Title: Cell-surface proteins of healthy human kidney organoids (rows 1–173 of 347)

Organoids were grown from normal kidney tissue of patients with malignant rhabdoid tumour, an aggressive childhood cancer usually driven by loss of the SMARCB1 chromatin-remodelling subunit. Proteins on the outer surface of the intact organoids were tagged with a membrane-impermeable, cleavable biotin reagent, captured on NeutrAvidin beads and identified by mass spectrometry. The healthy organoids serve as the reference against which tumour-specific surface markers are sought.

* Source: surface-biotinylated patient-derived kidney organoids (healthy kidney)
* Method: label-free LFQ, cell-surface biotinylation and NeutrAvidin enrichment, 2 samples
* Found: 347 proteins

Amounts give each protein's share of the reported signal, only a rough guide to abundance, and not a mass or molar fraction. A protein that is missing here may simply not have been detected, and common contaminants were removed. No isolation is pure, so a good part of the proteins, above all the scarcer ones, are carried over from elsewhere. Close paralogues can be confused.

gene name	share (%)	usual location
ITGB1	11	cell membrane and cell projection
MYH9	6.6	cytoplasm and cytoskeleton
CD44	6	cell membrane and cell projection
AHNAK	4	nucleus
ITGA2	3.3	membrane
L1CAM	3.3	cell membrane and cell projection
HSPA8	2.8	cytoplasm and melanosome
ATP1A1	2.8	cell membrane and basolateral cell membrane
ANXA2/ANXA2P2	2.6	secreted and extracellular space
ITGAV	2.3	cell membrane and cell junction
SPINT1	1.9	secreted and cytoplasm
ALCAM	1.7	cell membrane and cell projection
FLNA	1.6	cytoplasm and cell cortex
EPCAM	1.6	lateral cell membrane and cell junction
ITGB4	1.4	cell membrane and cell junction
ITGB6	1.3	cell membrane and cell junction
B2M	1.3	secreted and cell surface
PLXNB2	1.3	cell membrane
CTNNA1	1.3	cytoplasm and cytoskeleton
RPN1	1.3	endoplasmic reticulum and melanosome
MYOF	1.2	cell membrane and nucleus
FLNB	1.2	cytoplasm and cell cortex
CD59	1.1	cell membrane and secreted
BSG	1.1	melanosome and cell membrane
NT5E	1.1	cell membrane
CDH1	0.98	cell junction and adherens junction
F11R	0.97	cell junction and tight junction
ASPH	0.96	endoplasmic reticulum and sarcoplasmic reticulum membrane
ITGA6	0.85	cell membrane
GNAI2	0.79	cytoplasm and cytoskeleton
ITGB3	0.76	cell membrane and cell projection
ADAM10	0.66	cell membrane and Golgi
DPP4	0.65	secreted and cell membrane
BCAM	0.62	cell membrane
EPHA2	0.62	cell membrane and cell projection
SPTAN1	0.61	cytoplasm and cytoskeleton
TACSTD2	0.61	membrane
IGF2R	0.6	Golgi and endosome membrane
PTPRJ	0.56	cell membrane and cell projection
FASN	0.54	cytoplasm and melanosome
UTRN	0.54	postsynaptic cell membrane and cytoplasm
CA12	0.51	membrane and cell membrane
ATP1B1	0.51	cell membrane and apical cell membrane
CXADR	0.49	cell membrane and basolateral cell membrane
RAP1B/RAP1BL	0.48	cell membrane and cytoplasm
CPD	0.43	cell membrane
KITLG	0.43	cell membrane and cytoplasm
CD99	0.43	membrane
LDLR	0.39	cell membrane and membrane
IQGAP1	0.39	cell membrane and nucleus
ANXA1	0.38	nucleus and cytoplasm
HM13	0.37	endoplasmic reticulum and membrane
PLEC	0.37	cytoplasm and cytoskeleton
PTGFRN	0.36	endoplasmic reticulum and Golgi
KRT19	0.32	
SEMA4B	0.32	membrane
CD46	0.3	cytoplasmic vesicle and secretory vesicle
STIM1	0.29	cell membrane and endoplasmic reticulum
ITPR3	0.29	endoplasmic reticulum and cytoplasmic vesicle
SIRPA/SIRPB1	0.28	membrane
ATP2B1	0.28	cell membrane and basolateral cell membrane
EPHB2	0.27	cell membrane and cell projection
PRSS8	0.27	cell membrane and secreted
PIGR	0.27	cell membrane and secreted
ITGB8	0.26	cell membrane
TLN1	0.26	cell projection and ruffle membrane
NUCB2	0.24	Golgi and membrane
ADAM17	0.24	cell membrane
APMAP	0.24	membrane
NSF	0.22	cytoplasm
RAB18	0.22	endoplasmic reticulum and Golgi
IGSF3	0.21	membrane
RAB3D	0.21	cell membrane
ANXA3	0.21	
ADAM9	0.2	cell membrane and secreted
PTK7	0.2	membrane and cell junction
SLC3A2	0.2	apical cell membrane and cell membrane
TFRC	0.19	cell membrane and melanosome
ENO1	0.19	cytoplasm and cell membrane
DSG2	0.18	cell membrane and cell junction
LRRFIP1	0.18	nucleus and cytoplasm
IGF1R	0.17	cell membrane
APP	0.17	cell membrane and membrane
MSN	0.17	cell membrane and cytoplasm
NPTN	0.16	cell membrane and postsynaptic density
ERLIN2	0.16	endoplasmic reticulum
GNAI1	0.15	nucleus and cytoplasm
ITGB5	0.15	cell membrane
ICAM1	0.15	membrane
GNAI3	0.14	cytoplasm and cell membrane
MET	0.14	membrane and secreted
ECE1	0.14	cell membrane
FLRT3	0.14	cell membrane and presynaptic cell membrane
CDC42	0.14	cell membrane and cytoplasm
CEMIP2	0.14	cell membrane
AGRN	0.14	secreted and extracellular space
CD276	0.13	membrane
EGFR	0.12	cell membrane and endoplasmic reticulum
S100A16	0.12	nucleus and nucleolus
TM9SF3	0.11	membrane
CD151	0.11	cell membrane
CTNNB1	0.11	cytoplasm and nucleus
AKAP12	0.11	cytoplasm and cell cortex
ERBB2	0.1	cell membrane and cell projection
ATP2C1	0.1	Golgi
SLC39A10	0.1	cell membrane and apical cell membrane
MMP14	0.1	cell membrane and melanosome
LY75	0.1	membrane
CNNM4	0.098	cell membrane
FAT1	0.096	cell membrane and nucleus
SLC44A2	0.094	cell membrane and mitochondrion
PTPRG	0.093	membrane
ANO10	0.093	cell membrane
ESYT2	0.091	cell membrane and endoplasmic reticulum
ANPEP	0.091	cell membrane
PTPRK	0.091	cell junction and adherens junction
NECTIN2	0.088	cell membrane
ABCC4	0.088	basolateral cell membrane and apical cell membrane
TGOLN2	0.087	cell membrane and Golgi
VLDLR	0.086	cell membrane and membrane
DNAJC5	0.086	cytoplasm and cytosol
CNP	0.081	membrane and melanosome
SLC16A3	0.079	cell membrane and basolateral cell membrane
VAMP8	0.073	lysosome and early endosome membrane
CD47	0.073	cell membrane
MYO1B	0.073	
YBX1	0.072	cytoplasm and nucleus
RAB5B	0.07	cell membrane and early endosome membrane
ATP1B3	0.069	apical cell membrane and basolateral cell membrane
S100A6	0.068	nucleus and cytoplasm
CTSB	0.068	lysosome and melanosome
TMX3	0.065	endoplasmic reticulum
NRP1	0.063	secreted and mitochondrion
CADM1	0.062	cell membrane and synapse
EPB41L1	0.06	cytoplasm and cytoskeleton
PTPRM	0.059	cell membrane
LIN7C	0.057	cell membrane and basolateral cell membrane
BTN2A1/BTN2A2	0.056	membrane
GGT1/GGT3P	0.055	cell membrane
SCARB2	0.051	lysosome
MST1R	0.051	membrane
STX4	0.05	cell membrane and cell projection
PRKCA	0.05	cytoplasm and cell membrane
CD58	0.049	cell membrane
EFNB2	0.049	cell membrane and cell junction
LYN	0.049	cell membrane and nucleus
CPM	0.046	cell membrane
AXL	0.045	cell membrane
IFNGR1	0.045	cell membrane
CD40	0.044	cell membrane and secreted
EPS8L2	0.044	cytoplasm and cell projection
NIBAN2	0.044	cytoplasm and cytosol
CDCP1	0.044	cell membrane and secreted
SLC34A2	0.042	apical cell membrane
SORL1	0.041	Golgi and endosome membrane
RAB3GAP2	0.041	cytoplasm and endoplasmic reticulum
GAPDH	0.04	cytoplasm and cytosol
GPC4	0.04	cell membrane and secreted
RRAS2	0.038	cell membrane and Golgi
BST2	0.037	Golgi and cell membrane
MCAM	0.037	membrane
ELFN2	0.037	membrane
STX7	0.036	early endosome membrane
DAG1	0.036	secreted and extracellular space
NOTCH2	0.035	cell membrane and nucleus
EXOC8	0.035	cytoplasm and perinuclear region
SLC39A6	0.035	cell membrane and cell projection
MYO1C	0.034	cytoplasm and nucleus
CA4	0.034	cell membrane
ATP2B3	0.034	cell membrane and presynaptic cell membrane
ABCC1	0.033	cell membrane and basolateral cell membrane
WDR1	0.033	cytoplasm and cytoskeleton
SDC2	0.033	membrane

Integrins dominate, led by ITGB1 with ITGA2, ITGAV, ITGB4, ITGB6 and ITGA6, alongside epithelial adhesion and junction proteins such as EPCAM, E-cadherin (CDH1), F11R and CD44, which fits a polarised epithelium. Cytoskeletal and intracellular proteins such as MYH9, AHNAK, filamins and HSPA8 also rank highly; these commonly co-purify with biotinylated membrane complexes or come from damaged cells, so not every entry is a genuine surface protein. Values are each protein's share of the total measured intensity, not absolute amounts.